== Gallus gallus SEPTIN2 (Septin-2) ==

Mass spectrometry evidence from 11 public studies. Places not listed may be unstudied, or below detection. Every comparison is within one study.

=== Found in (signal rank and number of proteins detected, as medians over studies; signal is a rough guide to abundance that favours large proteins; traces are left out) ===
  skeletal muscle  rank 160 of 1000 (1 study)
  DF-1 cells  rank 420 of 2800 (1 study)
  DF-1 cells (Gallus gallus with Infectious bursal disease virus)  rank 490 of 2900 (1 study)
  embryonic fibroblasts  rank 570 of 2300 (1 study)
  liver  rank 700 of 3300 (2 studies, 410 to 990)
  midbrain  rank 1100 of 5800 (1 study)
  brain  rank 1400 of 6300 (1 study)
  upper beak epithelium  rank 770 of 1500 (1 study)
  DT40 cells  rank 1600 of 5100 (2 studies, 340 to 2900)
  egg tooth  rank 890 of 1400 (1 study)
  bursa of Fabricius (Gallus gallus with Reticuloendotheliosis virus)  rank 1800 of 5600 (1 study)

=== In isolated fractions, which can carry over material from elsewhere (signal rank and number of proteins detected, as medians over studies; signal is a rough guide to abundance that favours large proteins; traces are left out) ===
  pectoralis major muscle, sarcoplasmic reticulum  rank 490 of 1700 (1 study)
  DT40 cells, chromatin  rank 1400 of 5700 (1 study)